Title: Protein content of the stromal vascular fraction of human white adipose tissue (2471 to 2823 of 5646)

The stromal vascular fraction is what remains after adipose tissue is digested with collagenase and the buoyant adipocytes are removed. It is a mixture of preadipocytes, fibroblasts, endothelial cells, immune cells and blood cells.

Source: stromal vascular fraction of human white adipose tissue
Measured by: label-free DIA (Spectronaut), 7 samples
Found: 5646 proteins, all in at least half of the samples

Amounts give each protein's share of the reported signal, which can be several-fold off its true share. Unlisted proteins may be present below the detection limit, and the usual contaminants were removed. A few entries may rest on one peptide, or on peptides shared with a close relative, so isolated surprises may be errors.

SEL1L – Protein sel-1 homolog 1 [Q9UBV2] — 37 ppm
SNX29 – Sorting nexin-29 [Q8TEQ0] — 37 ppm, seen in 6 of 7
SIAE – Sialate O-acetylesterase [Q9HAT2] — 37 ppm
SELENOP – Selenoprotein P [P49908] — 37 ppm, seen in 6 of 7
FECH – Ferrochelatase, mitochondrial [P22830] — 37 ppm
RABAC1 – Prenylated Rab acceptor protein 1 [Q9UI14] — 37 ppm, seen in 6 of 7
GIMAP8 – GTPase IMAP family member 8 [Q8ND71] — 37 ppm
CDK5RAP3 – CDK5 regulatory subunit-associated protein 3 [Q96JB5] — 37 ppm
NENF – Neudesin [Q9UMX5] — 37 ppm
CAPNS2 – Calpain small subunit 2 [Q96L46] — 37 ppm, seen in 5 of 7
ARAP1 – Arf-GAP with Rho-GAP domain, ANK repeat and PH domain-containing protein 1 [Q96P48] — 37 ppm
AHDC1 – Transcription factor Gibbin [Q5TGY3] — 37 ppm, seen in 6 of 7
PTPN6 – Tyrosine-protein phosphatase non-receptor type 6 [P29350] — 37 ppm
UBAC1 – Ubiquitin-associated domain-containing protein 1 [Q9BSL1] — 37 ppm
FXN – Frataxin, mitochondrial [Q16595] — 37 ppm
SUPT6H – Transcription elongation factor SPT6 [Q7KZ85] — 37 ppm
BTN3A3 – Butyrophilin subfamily 3 member A3 [O00478] — 37 ppm, seen in 5 of 7
APBB1IP – Amyloid beta A4 precursor protein-binding family B member 1-interacting protein [Q7Z5R6] — 37 ppm
GPAA1 – GPI-anchor transamidase component GPAA1 [O43292] — 37 ppm, seen in 6 of 7
NOMO2 – BOS complex subunit NOMO2 [Q5JPE7] — 37 ppm
COX7A2L – Cytochrome c oxidase subunit 7A2-like, mitochondrial [O14548] — 37 ppm
ARPC1A – Actin-related protein 2/3 complex subunit 1A [Q92747] — 37 ppm, seen in 6 of 7
UFC1 – Ubiquitin-fold modifier-conjugating enzyme 1 [Q9Y3C8] — 37 ppm
EOGT – EGF domain-specific O-linked N-acetylglucosamine transferase [Q5NDL2] — 37 ppm
PALS2 – Protein PALS2 [Q9NZW5] — 37 ppm
G6PC3 – Glucose-6-phosphatase 3 [Q9BUM1] — 37 ppm, seen in 6 of 7
SH3GL1 – Endophilin-A2 [Q99961] — 37 ppm
TGFB1I1 – Transforming growth factor beta-1-induced transcript 1 protein [O43294] — 37 ppm
STX8 – Syntaxin-8 [Q9UNK0] — 37 ppm, seen in 6 of 7
DAZAP1 – DAZ-associated protein 1 [Q96EP5] — 37 ppm
DERA – Deoxyribose-phosphate aldolase [Q9Y315] — 37 ppm
ECE1 – Endothelin-converting enzyme 1 [P42892] — 37 ppm
LAMTOR4 – Ragulator complex protein LAMTOR4 [Q0VGL1] — 37 ppm, seen in 5 of 7
TRIP10 – Cdc42-interacting protein 4 [Q15642] — 37 ppm
CD58 – Lymphocyte function-associated antigen 3 [P19256] — 37 ppm
RANBP3 – Ran-binding protein 3 [Q9H6Z4] — 37 ppm
DDX21 – Nucleolar RNA helicase 2 [Q9NR30] — 37 ppm
INPP5A – Inositol polyphosphate-5-phosphatase A [Q14642] — 37 ppm
SLC16A7 – Monocarboxylate transporter 2 [O60669] — 37 ppm
SRP54 – Signal recognition particle subunit SRP54 [P61011] — 37 ppm
NEK9 – Serine/threonine-protein kinase Nek9 [Q8TD19] — 37 ppm
PIGT – GPI-anchor transamidase component PIGT [Q969N2] — 37 ppm
LTBP4 – Latent-transforming growth factor beta-binding protein 4 [Q8N2S1] — 37 ppm, seen in 6 of 7
GCHFR – GTP cyclohydrolase 1 feedback regulatory protein [P30047] — 37 ppm
EIF2AK2 – Interferon-induced, double-stranded RNA-activated protein kinase [P19525] — 37 ppm
IGHG3 – Immunoglobulin heavy constant gamma 3 [P01860] — 37 ppm, seen in 6 of 7
DNAJC10 – DnaJ homolog subfamily C member 10 [Q8IXB1] — 37 ppm
ARHGEF6 – Rho guanine nucleotide exchange factor 6 [Q15052] — 37 ppm, seen in 6 of 7
SRC – Proto-oncogene tyrosine-protein kinase Src [P12931] — 37 ppm
SGSH – N-sulphoglucosamine sulphohydrolase [P51688] — 37 ppm
PRPSAP2 – Phosphoribosyl pyrophosphate synthase-associated protein 2 [O60256] — 37 ppm
MTDH – Protein LYRIC [Q86UE4] — 37 ppm
NUF2 – Kinetochore protein Nuf2 [Q9BZD4] — 37 ppm, seen in 4 of 7
PPIL3 – Peptidyl-prolyl cis-trans isomerase-like 3 [Q9H2H8] — 37 ppm
MCFD2 – Multiple coagulation factor deficiency protein 2 [Q8NI22] — 37 ppm
DMAC2L – ATP synthase subunit s, mitochondrial [Q99766] — 36 ppm, seen in 5 of 7
ARL3 – ADP-ribosylation factor-like protein 3 [P36405] — 36 ppm, seen in 6 of 7
SRP68 – Signal recognition particle subunit SRP68 [Q9UHB9] — 36 ppm
TSPAN14 – Tetraspanin-14 [Q8NG11] — 36 ppm, seen in 6 of 7
COLEC12 – Collectin-12 [Q5KU26] — 36 ppm
GATD1 – Glutamine amidotransferase-like class 1 domain-containing protein 1 [Q8NB37] — 36 ppm
GNPDA2 – Glucosamine-6-phosphate deaminase 2 [Q8TDQ7] — 36 ppm
SEC62 – Translocation protein SEC62 [Q99442] — 36 ppm
THOP1 – Thimet oligopeptidase [P52888] — 36 ppm
DIABLO – Diablo IAP-binding mitochondrial protein [Q9NR28] — 36 ppm
PPIG – Peptidyl-prolyl cis-trans isomerase G [Q13427] — 36 ppm
SRSF6 – Serine/arginine-rich splicing factor 6 [Q13247] — 36 ppm
NUP205 – Nuclear pore complex protein Nup205 [Q92621] — 36 ppm
UBA5 – Ubiquitin-like modifier-activating enzyme 5 [Q9GZZ9] — 36 ppm
NPLOC4 – Nuclear protein localization protein 4 homolog [Q8TAT6] — 36 ppm
WASHC5 – WASH complex subunit 5 [Q12768] — 36 ppm
TRIOBP – TRIO and F-actin-binding protein [Q9H2D6] — 36 ppm
LGALS9 – Galectin-9 [O00182] — 36 ppm
BROX – BRO1 domain-containing protein BROX [Q5VW32] — 36 ppm
PPP4C – Serine/threonine-protein phosphatase 4 catalytic subunit [P60510] — 36 ppm
CXCL12 – Stromal cell-derived factor 1 [P48061] — 36 ppm
PPBP – Platelet basic protein [P02775] — 36 ppm, seen in 6 of 7
BAZ1B – Tyrosine-protein kinase BAZ1B [Q9UIG0] — 36 ppm, seen in 6 of 7
ATP6V1A – V-type proton ATPase catalytic subunit A [P38606] — 36 ppm
BIN2 – Bridging integrator 2 [Q9UBW5] — 36 ppm
ADGRE5 – Adhesion G protein-coupled receptor E5 [P48960] — 36 ppm
TMTC3 – Protein O-mannosyl-transferase TMTC3 [Q6ZXV5] — 36 ppm
TNS3 – Tensin-3 [Q68CZ2] — 36 ppm
TATDN1 – Deoxyribonuclease TATDN1 [Q6P1N9] — 36 ppm
RMDN3 – Regulator of microtubule dynamics protein 3 [Q96TC7] — 36 ppm
FAP – Prolyl endopeptidase FAP [Q12884] — 36 ppm
CD209 – CD209 antigen [Q9NNX6] — 36 ppm
MYO1E – Unconventional myosin-Ie [Q12965] — 36 ppm
NHLRC2 – NHL repeat-containing protein 2 [Q8NBF2] — 36 ppm
PTGES – Prostaglandin E synthase [O14684] — 36 ppm, seen in 5 of 7
PPP1R21 – Protein phosphatase 1 regulatory subunit 21 [Q6ZMI0] — 36 ppm
UBE2O – (E3-independent) E2 ubiquitin-conjugating enzyme [Q9C0C9] — 36 ppm
CASP10 – Caspase-10 [Q92851] — 36 ppm, seen in 6 of 7
EML2 – Echinoderm microtubule-associated protein-like 2 [O95834] — 36 ppm
GBF1 – Golgi-specific brefeldin A-resistance guanine nucleotide exchange factor 1 [Q92538] — 36 ppm
SNX4 – Sorting nexin-4 [O95219] — 36 ppm
PRPF40A – Pre-mRNA-processing factor 40 homolog A [O75400] — 36 ppm
DAP – Death-associated protein 1 [P51397] — 36 ppm
LRRC57 – Leucine-rich repeat-containing protein 57 [Q8N9N7] — 36 ppm
RMND1 – Required for meiotic nuclear division protein 1 homolog [Q9NWS8] — 36 ppm, seen in 6 of 7
MYBBP1A – Myb-binding protein 1A [Q9BQG0] — 36 ppm
NBAS – NBAS subunit of NRZ tethering complex [A2RRP1] — 35 ppm
ADRM1 – Proteasomal ubiquitin receptor ADRM1 [Q16186] — 35 ppm, seen in 5 of 7
SVEP1 – Sushi, von Willebrand factor type A, EGF and pentraxin domain-containing protein 1 [Q4LDE5] — 35 ppm, seen in 4 of 7
PURB – Transcriptional regulator protein Pur-beta [Q96QR8] — 35 ppm
WBP2 – WW domain-binding protein 2 [Q969T9] — 35 ppm, seen in 6 of 7
SERINC3 – Serine incorporator 3 [Q13530] — 35 ppm
TMLHE – Trimethyllysine dioxygenase, mitochondrial [Q9NVH6] — 35 ppm, seen in 6 of 7
SLC66A2 – Solute carrier family 66 member 2 [Q8N2U9] — 35 ppm, seen in 6 of 7
S100B – Protein S100-B [P04271] — 35 ppm
PDCD4 – Programmed cell death protein 4 [Q53EL6] — 35 ppm
CFAP298 – Cilia- and flagella-associated protein 298 [P57076] — 35 ppm, seen in 6 of 7
FEN1 – Flap endonuclease 1 [P39748] — 35 ppm
SLC66A3 – Solute carrier family 66 member 3 [Q8N755] — 35 ppm, seen in 6 of 7
CEMIP2 – Cell surface hyaluronidase CEMIP2 [Q9UHN6] — 35 ppm
SLC37A4 – Glucose-6-phosphate exchanger SLC37A4 [O43826] — 35 ppm, seen in 6 of 7
XPOT – Exportin-T [O43592] — 35 ppm
GUK1 – Guanylate kinase [Q16774] — 35 ppm
NUP98 – Nuclear pore complex protein Nup98-Nup96 [P52948] — 35 ppm
CISD2 – CDGSH iron-sulfur domain-containing protein 2 [Q8N5K1] — 35 ppm, seen in 6 of 7
ADAM9 – Disintegrin and metalloproteinase domain-containing protein 9 [Q13443] — 35 ppm, seen in 6 of 7
CDC42BPB – Serine/threonine-protein kinase MRCK beta [Q9Y5S2] — 35 ppm
PSTPIP1 – Proline-serine-threonine phosphatase-interacting protein 1 [O43586] — 35 ppm
UNC45A – Protein unc-45 homolog A [Q9H3U1] — 35 ppm
KYAT3 – Kynurenine--oxoglutarate transaminase 3 [Q6YP21] — 35 ppm
SMARCE1 – SWI/SNF-related matrix-associated actin-dependent regulator of chromatin subfamily E member 1 [Q969G3] — 35 ppm
DNAJC3 – DnaJ homolog subfamily C member 3 [Q13217] — 35 ppm
RAB3GAP2 – Rab3 GTPase-activating protein non-catalytic subunit [Q9H2M9] — 35 ppm
VAV1 – Proto-oncogene vav [P15498] — 35 ppm
SPP2 – Secreted phosphoprotein 24 [Q13103] — 35 ppm, seen in 5 of 7
BAK1 – Bcl-2 homologous antagonist/killer [Q16611] — 35 ppm, seen in 6 of 7
UBL4A – Ubiquitin-like protein 4A [P11441] — 35 ppm
COPS3 – COP9 signalosome complex subunit 3 [Q9UNS2] — 35 ppm
MRPL37 – Large ribosomal subunit protein mL37 [Q9BZE1] — 35 ppm
ERG – Transcriptional regulator ERG [P11308] — 35 ppm, seen in 6 of 7
KPNA6 – Importin subunit alpha-7 [O60684] — 35 ppm
NMT2 – Glycylpeptide N-tetradecanoyltransferase 2 [O60551] — 35 ppm
MT-ND5 – NADH-ubiquinone oxidoreductase chain 5 [P03915] — 34 ppm
ACOT2 – Acyl-coenzyme A thioesterase 2, mitochondrial [P49753] — 34 ppm
IDUA – Alpha-L-iduronidase [P35475] — 34 ppm
RBM39 – RNA-binding protein 39 [Q14498] — 34 ppm
FAM241A – Uncharacterized protein FAM241A [Q8N8J7] — 34 ppm
UBE2Z – Ubiquitin-conjugating enzyme E2 Z [Q9H832] — 34 ppm
PTGR2 – Prostaglandin reductase 2 [Q8N8N7] — 34 ppm, seen in 5 of 7
CAMKK2 – Calcium/calmodulin-dependent protein kinase kinase 2 [Q96RR4] — 34 ppm, seen in 6 of 7
BOLA2 – BolA-like protein 2 [Q9H3K6] — 34 ppm
CSPG4 – Chondroitin sulfate proteoglycan 4 [Q6UVK1] — 34 ppm
BLOC1S1 – Biogenesis of lysosome-related organelles complex 1 subunit 1 [P78537] — 34 ppm, seen in 6 of 7
ENSEMBL:ENSBTAP00000031360 – taurus) 55 kDa protein — 34 ppm, seen in 6 of 7
WFS1 – Wolframin [O76024] — 34 ppm
IQSEC1 – IQ motif and SEC7 domain-containing protein 1 [Q6DN90] — 34 ppm
RTCB – RNA-splicing ligase RtcB homolog [Q9Y3I0] — 34 ppm
MAIP1 – m-AAA protease-interacting protein 1, mitochondrial [Q8WWC4] — 34 ppm
CNTFR – Ciliary neurotrophic factor receptor subunit alpha [P26992] — 34 ppm
NDUFS6 – NADH dehydrogenase [ubiquinone] iron-sulfur protein 6, mitochondrial [O75380] — 34 ppm
ABI3BP – Target of Nesh-SH3 [Q7Z7G0] — 34 ppm, seen in 6 of 7
CNPY2 – Protein canopy homolog 2 [Q9Y2B0] — 34 ppm
C2CD5 – C2 domain-containing protein 5 [Q86YS7] — 34 ppm
RPRD1B – Regulation of nuclear pre-mRNA domain-containing protein 1B [Q9NQG5] — 34 ppm
CMAS – N-acylneuraminate cytidylyltransferase [Q8NFW8] — 34 ppm
NEDD4L – E3 ubiquitin-protein ligase NEDD4-like [Q96PU5] — 34 ppm, seen in 6 of 7
TMEM30A – Cell cycle control protein 50A [Q9NV96] — 34 ppm
BASP1 – Brain acid soluble protein 1 [P80723] — 34 ppm
NDUFB2 – NADH dehydrogenase [ubiquinone] 1 beta subcomplex subunit 2, mitochondrial [O95178] — 34 ppm, seen in 6 of 7
CYP2U1 – Cytochrome P450 2U1 [Q7Z449] — 34 ppm
ACSF3 – Malonate--CoA ligase ACSF3, mitochondrial [Q4G176] — 34 ppm
PODN – Podocan [Q7Z5L7] — 34 ppm
TUBGCP3 – Gamma-tubulin complex component 3 [Q96CW5] — 34 ppm, seen in 5 of 7
FN3KRP – Ketosamine-3-kinase [Q9HA64] — 34 ppm
CMC4 – Cx9C motif-containing protein 4 [P56277] — 34 ppm, seen in 6 of 7
DUSP23 – Dual specificity protein phosphatase 23 [Q9BVJ7] — 34 ppm
BCS1L – Mitochondrial chaperone BCS1 [Q9Y276] — 34 ppm
ADAMTSL1 – ADAMTS-like protein 1 [Q8N6G6] — 34 ppm, seen in 5 of 7
NNMT – Nicotinamide N-methyltransferase [P40261] — 34 ppm
AGFG1 – Arf-GAP domain and FG repeat-containing protein 1 [P52594] — 34 ppm
NUDCD2 – NudC domain-containing protein 2 [Q8WVJ2] — 34 ppm, seen in 6 of 7
SOD3 – Extracellular superoxide dismutase [Cu-Zn] [P08294] — 34 ppm
ARSD – Arylsulfatase D [P51689] — 34 ppm, seen in 5 of 7
HDHD5 – Haloacid dehalogenase-like hydrolase domain-containing 5 [Q9BXW7] — 34 ppm
LZIC – Protein LZIC [Q8WZA0] — 34 ppm
MECR – Enoyl-[acyl-carrier-protein] reductase, mitochondrial [Q9BV79] — 34 ppm
RPE – Ribulose-phosphate 3-epimerase [Q96AT9] — 34 ppm
STIM1 – Stromal interaction molecule 1 [Q13586] — 34 ppm
NFIX – Nuclear factor 1 X-type [Q14938] — 34 ppm
ALPL – Alkaline phosphatase, tissue-nonspecific isozyme [P05186] — 34 ppm, seen in 6 of 7
AGTRAP – Type-1 angiotensin II receptor-associated protein [Q6RW13] — 34 ppm, seen in 6 of 7
SPPL2A – Signal peptide peptidase-like 2A [Q8TCT8] — 34 ppm
RPL19 – Large ribosomal subunit protein eL19 [P84098] — 34 ppm
MCM3 – DNA replication licensing factor MCM3 [P25205] — 34 ppm
DTX3L – E3 ubiquitin-protein ligase DTX3L [Q8TDB6] — 34 ppm, seen in 6 of 7
SELENOM – Selenoprotein M [Q8WWX9] — 34 ppm
BABAM2 – BRISC and BRCA1-A complex member 2 [Q9NXR7] — 34 ppm, seen in 6 of 7
RAB35 – Ras-related protein Rab-35 [Q15286] — 34 ppm
GFM1 – Elongation factor G, mitochondrial [Q96RP9] — 34 ppm
FAM162B – Protein FAM162B [Q5T6X4] — 34 ppm
NPEPL1 – Probable aminopeptidase NPEPL1 [Q8NDH3] — 34 ppm
WAS – Actin nucleation-promoting factor WAS [P42768] — 34 ppm, seen in 6 of 7
NAXE – NAD(P)H-hydrate epimerase [Q8NCW5] — 34 ppm
WASL – Actin nucleation-promoting factor WASL [O00401] — 34 ppm, seen in 6 of 7
MT-CYB – Cytochrome b [P00156] — 34 ppm
BARGIN – Bargin [Q6ZT62] — 33 ppm
DCTN4 – Dynactin subunit 4 [Q9UJW0] — 33 ppm, seen in 6 of 7
MAP2K2 – Dual specificity mitogen-activated protein kinase kinase 2 [P36507] — 33 ppm
AMPD3 – AMP deaminase 3 [Q01432] — 33 ppm
TBC1D17 – TBC1 domain family member 17 [Q9HA65] — 33 ppm
NFS1 – Cysteine desulfurase [Q9Y697] — 33 ppm
PDE4DIP – Myomegalin [Q5VU43] — 33 ppm, seen in 5 of 7
TOR1A – Torsin-1A [O14656] — 33 ppm
P4HA1 – Prolyl 4-hydroxylase subunit alpha-1 [P13674] — 33 ppm
ENDOG – Endonuclease G, mitochondrial [Q14249] — 33 ppm, seen in 4 of 7
CACYBP – Calcyclin-binding protein [Q9HB71] — 33 ppm
TSTD1 – Thiosulfate:glutathione sulfurtransferase [Q8NFU3] — 33 ppm, seen in 6 of 7
BTF3 – Transcription factor BTF3 [P20290] — 33 ppm
ALDH5A1 – Succinate-semialdehyde dehydrogenase, mitochondrial [P51649] — 33 ppm
ARL2 – ADP-ribosylation factor-like protein 2 [P36404] — 33 ppm
WDHD1 – WD repeat and HMG-box DNA-binding protein 1 [O75717] — 33 ppm, seen in 4 of 7
TUBA1C – Tubulin alpha-1C chain [Q9BQE3] — 33 ppm, seen in 6 of 7
CHMP3 – Charged multivesicular body protein 3 [Q9Y3E7] — 33 ppm
LMOD1 – Leiomodin-1 [P29536] — 33 ppm
CARM1 – Histone-arginine methyltransferase CARM1 [Q86X55] — 33 ppm
BRIX1 – Ribosome biogenesis protein BRX1 homolog [Q8TDN6] — 33 ppm, seen in 6 of 7
CYSTM1 – Cysteine-rich and transmembrane domain-containing protein 1 [Q9H1C7] — 33 ppm, seen in 5 of 7
TIPRL – TIP41-like protein [O75663] — 33 ppm
NFAT5 – Nuclear factor of activated T-cells 5 [O94916] — 33 ppm, seen in 6 of 7
PRPF6 – Pre-mRNA-processing factor 6 [O94906] — 33 ppm
HSPA2 – Heat shock-related 70 kDa protein 2 [P54652] — 33 ppm, seen in 5 of 7
EIF3J – Eukaryotic translation initiation factor 3 subunit J [O75822] — 33 ppm
FN3K – Fructosamine-3-kinase [Q9H479] — 33 ppm
HSPA13 – Heat shock 70 kDa protein 13 [P48723] — 33 ppm
CTSL – Procathepsin L [P07711] — 33 ppm
NUP107 – Nuclear pore complex protein Nup107 [P57740] — 33 ppm
SUPT5H – Transcription elongation factor SPT5 [O00267] — 33 ppm
RRAGA – Ras-related GTP-binding protein A [Q7L523] — 33 ppm
VSIG4 – V-set and immunoglobulin domain-containing protein 4 [Q9Y279] — 33 ppm
ALG6 – Dolichyl pyrophosphate Man9GlcNAc2 alpha-1,3-glucosyltransferase [Q9Y672] — 33 ppm, seen in 6 of 7
GOSR2 – Golgi SNAP receptor complex member 2 [O14653] — 33 ppm
ORM2 – Alpha-1-acid glycoprotein 2 [P19652] — 33 ppm
PITHD1 – PITH domain-containing protein 1 [Q9GZP4] — 33 ppm
PRPF4 – U4/U6 small nuclear ribonucleoprotein Prp4 [O43172] — 33 ppm, seen in 6 of 7
CAMK1 – Calcium/calmodulin-dependent protein kinase type 1 [Q14012] — 33 ppm
EMC10 – ER membrane protein complex subunit 10 [Q5UCC4] — 33 ppm
SCAF8 – SR-related and CTD-associated factor 8 [Q9UPN6] — 33 ppm, seen in 6 of 7
ADK – Adenosine kinase [P55263] — 33 ppm
MALL – MAL-like protein [Q13021] — 33 ppm, seen in 6 of 7
CRTAP – Cartilage-associated protein [O75718] — 33 ppm
NDRG2 – Protein NDRG2 [Q9UN36] — 33 ppm
PCNA – Proliferating cell nuclear antigen [P12004] — 33 ppm
CCDC22 – Coiled-coil domain-containing protein 22 [O60826] — 33 ppm
SEPTIN4 – Septin-4 [O43236] — 33 ppm
MRPL2 – Large ribosomal subunit protein uL2m [Q5T653] — 33 ppm
SEPTIN2 – Septin-2 [Q15019] — 33 ppm
ZFYVE19 – Abscission/NoCut checkpoint regulator [Q96K21] — 33 ppm
BTD – Biotinidase [P43251] — 33 ppm
GIT2 – ARF GTPase-activating protein GIT2 [Q14161] — 33 ppm
CAPN5 – Calpain-5 [O15484] — 33 ppm
AQR – RNA helicase aquarius [O60306] — 33 ppm
KIF2A – Kinesin-like protein KIF2A [O00139] — 32 ppm
SCD – Stearoyl-CoA desaturase [O00767] — 32 ppm, seen in 5 of 7
PID1 – PTB-containing, cubilin and LRP1-interacting protein [Q7Z2X4] — 32 ppm, seen in 6 of 7
BCLAF1 – Bcl-2-associated transcription factor 1 [Q9NYF8] — 32 ppm
CD99L2 – CD99 antigen-like protein 2 [Q8TCZ2] — 32 ppm
FNTA – Protein farnesyltransferase/geranylgeranyltransferase type-1 subunit alpha [P49354] — 32 ppm, seen in 6 of 7
RRP9 – U3 small nucleolar RNA-interacting protein 2 [O43818] — 32 ppm
WIPF1 – WAS/WASL-interacting protein family member 1 [O43516] — 32 ppm, seen in 4 of 7
GALNT2 – Polypeptide N-acetylgalactosaminyltransferase 2 [Q10471] — 32 ppm
GTF2A1 – Transcription initiation factor IIA subunit 1 [P52655] — 32 ppm, seen in 5 of 7
PSME3 – Proteasome activator complex subunit 3 [P61289] — 32 ppm
ALG8 – Dolichyl pyrophosphate Glc1Man9GlcNAc2 alpha-1,3-glucosyltransferase [Q9BVK2] — 32 ppm, seen in 5 of 7
PCYOX1L – Prenylcysteine oxidase 1-like [Q8NBM8] — 32 ppm, seen in 6 of 7
SKIC3 – Superkiller complex protein 3 [Q6PGP7] — 32 ppm
NECTIN2 – Nectin-2 [Q92692] — 32 ppm, seen in 6 of 7
EIPR1 – EARP and GARP complex-interacting protein 1 [Q53HC9] — 32 ppm
SMARCA1 – SWI/SNF-related matrix-associated actin-dependent regulator of chromatin subfamily A member 1 [P28370] — 32 ppm
SLC12A4 – Solute carrier family 12 member 4 [Q9UP95] — 32 ppm
NEK7 – Serine/threonine-protein kinase Nek7 [Q8TDX7] — 32 ppm
SYVN1 – E3 ubiquitin-protein ligase synoviolin [Q86TM6] — 32 ppm
VPS35L – VPS35 endosomal protein-sorting factor-like [Q7Z3J2] — 32 ppm, seen in 6 of 7
HGS – Hepatocyte growth factor-regulated tyrosine kinase substrate [O14964] — 32 ppm
RAB4B – Ras-related protein Rab-4B [P61018] — 32 ppm, seen in 6 of 7
SBF2 – Myotubularin-related protein 13 [Q86WG5] — 32 ppm, seen in 6 of 7
RO60 – RNA-binding protein RO60 [P10155] — 32 ppm
ICAM4 – Intercellular adhesion molecule 4 [Q14773] — 32 ppm, seen in 5 of 7
PYROXD2 – Pyridine nucleotide-disulfide oxidoreductase domain-containing protein 2 [Q8N2H3] — 32 ppm
PSAP – Prosaposin [P07602] — 32 ppm
HAT1 – Histone acetyltransferase type B catalytic subunit [O14929] — 32 ppm, seen in 6 of 7
LDAH – Lipid droplet-associated hydrolase [Q9H6V9] — 32 ppm, seen in 6 of 7
MOSPD2 – Motile sperm domain-containing protein 2 [Q8NHP6] — 32 ppm
LHPP – Phospholysine phosphohistidine inorganic pyrophosphate phosphatase [Q9H008] — 32 ppm
UBE3C – Ubiquitin-protein ligase E3C [Q15386] — 32 ppm
JAM2 – Junctional adhesion molecule B [P57087] — 32 ppm, seen in 6 of 7
RBM25 – RNA-binding protein 25 [P49756] — 32 ppm
SYNE2 – Nesprin-2 [Q8WXH0] — 32 ppm
AIDA – Axin interactor, dorsalization-associated protein [Q96BJ3] — 32 ppm
NFU1 – NFU1 iron-sulfur cluster scaffold homolog, mitochondrial [Q9UMS0] — 32 ppm
YTHDC2 – 3'-5' RNA helicase YTHDC2 [Q9H6S0] — 32 ppm, seen in 6 of 7
JAGN1 – Protein jagunal homolog 1 [Q8N5M9] — 32 ppm, seen in 6 of 7
MBOAT7 – Membrane-bound acylglycerophosphatidylinositol O-acyltransferase MBOAT7 [Q96N66] — 32 ppm
CGGBP1 – CGG triplet repeat-binding protein 1 [Q9UFW8] — 32 ppm, seen in 6 of 7
SERINC1 – Serine incorporator 1 [Q9NRX5] — 32 ppm
EMC1 – ER membrane protein complex subunit 1 [Q8N766] — 32 ppm
POLR2I – DNA-directed RNA polymerase II subunit RPB9 [P36954] — 32 ppm
MEOX1/MEOX2 – Homeobox protein MOX-1 [P50221] — 32 ppm
CST3 – Cystatin-C [P01034] — 32 ppm
UBA2 – SUMO-activating enzyme subunit 2 [Q9UBT2] — 32 ppm
LRRC8A – Volume-regulated anion channel subunit LRRC8A [Q8IWT6] — 32 ppm
RUSF1 – RUS family member 1 [Q96GQ5] — 32 ppm
JCHAIN – Immunoglobulin J chain [P01591] — 32 ppm, seen in 6 of 7
CNTNAP1 – Contactin-associated protein 1 [P78357] — 32 ppm, seen in 5 of 7
DYNLL1 – Dynein light chain 1, cytoplasmic [P63167] — 32 ppm, seen in 6 of 7
PI4KA – Phosphatidylinositol 4-kinase alpha [P42356] — 32 ppm
COQ6 – Ubiquinone biosynthesis monooxygenase COQ6, mitochondrial [Q9Y2Z9] — 32 ppm
AADAC – Arylacetamide deacetylase [P22760] — 32 ppm
AP1M2 – Isoform of Q9Y6Q5, MHD domain-containing protein [K7EJJ1] — 32 ppm
RER1 – Protein RER1 [O15258] — 32 ppm
PSPC1 – Paraspeckle component 1 [Q8WXF1] — 32 ppm
NUP153 – Nuclear pore complex protein Nup153 [P49790] — 32 ppm
LYPLAL1 – Lysophospholipase-like protein 1 [Q5VWZ2] — 32 ppm
FIBIN – Fin bud initiation factor homolog [Q8TAL6] — 32 ppm, seen in 6 of 7
CASKIN2 – Caskin-2 [Q8WXE0] — 31 ppm
RALGAPB – Ral GTPase-activating protein subunit beta [Q86X10] — 31 ppm
CLPTM1L – Lipid scramblase CLPTM1L [Q96KA5] — 31 ppm
MPIG6B – Megakaryocyte and platelet inhibitory receptor G6b [O95866] — 31 ppm, seen in 6 of 7
APOC4-APOC2 – APOC4-APOC2 readthrough, Apolipoprotein C-II [K7ER74] — 31 ppm
SRSF4 – Serine/arginine-rich splicing factor 4 [Q08170] — 31 ppm, seen in 5 of 7
ITGA3 – Integrin alpha-3 [P26006] — 31 ppm, seen in 6 of 7
GID8 – Glucose-induced degradation protein 8 homolog [Q9NWU2] — 31 ppm
MRPL44 – Large ribosomal subunit protein mL44 [Q9H9J2] — 31 ppm
NDUFA6 – NADH dehydrogenase [ubiquinone] 1 alpha subcomplex subunit 6 [P56556] — 31 ppm, seen in 6 of 7
ALDH1L1 – Cytosolic 10-formyltetrahydrofolate dehydrogenase [O75891] — 31 ppm, seen in 6 of 7
CSDE1 – Cold shock domain-containing protein E1 [O75534] — 31 ppm
ENSG00000285330 – Group XIIA secretory phospholipase A2 [A0A2R8Y3M9] — 31 ppm, seen in 6 of 7
TBC1D5 – TBC1 domain family member 5 [Q92609] — 31 ppm
PLXND1 – Plexin-D1 [Q9Y4D7] — 31 ppm, seen in 6 of 7
MAP7D3 – MAP7 domain-containing protein 3 [Q8IWC1] — 31 ppm, seen in 5 of 7
COX5A – Cytochrome c oxidase subunit 5A, mitochondrial [P20674] — 31 ppm
SNF8 – Vacuolar-sorting protein SNF8 [Q96H20] — 31 ppm, seen in 5 of 7
RPS26/RPS26P11 – Small ribosomal subunit protein eS26 [P62854] — 31 ppm, seen in 6 of 7
GGCT – Gamma-glutamylcyclotransferase [O75223] — 31 ppm
HBS1L – HBS1-like protein [Q9Y450] — 31 ppm, seen in 6 of 7
GZMA – Granzyme A [P12544] — 31 ppm
CD248 – Endosialin [Q9HCU0] — 31 ppm
IDH3B – Isocitrate dehydrogenase [NAD] subunit beta, mitochondrial [O43837] — 31 ppm
C8orf82 – UPF0598 protein C8orf82 [Q6P1X6] — 31 ppm
SERPINB7 – Serpin B7 [O75635] — 31 ppm, seen in 5 of 7
RBM12B – RNA-binding protein 12B [Q8IXT5] — 31 ppm, seen in 6 of 7
TMEM63A – Mechanosensitive cation channel TMEM63A [O94886] — 31 ppm
STRN – Striatin [O43815] — 31 ppm
PFN2 – Profilin-2 [P35080] — 31 ppm
POLR2A – DNA-directed RNA polymerase II subunit RPB1 [P24928] — 31 ppm
HPSE – Heparanase [Q9Y251] — 31 ppm
SELENOT – Thioredoxin reductase-like selenoprotein T [P62341] — 31 ppm
LY75 – Lymphocyte antigen 75 [O60449] — 31 ppm, seen in 6 of 7
COA6 – Cytochrome c oxidase assembly factor 6 homolog [Q5JTJ3] — 31 ppm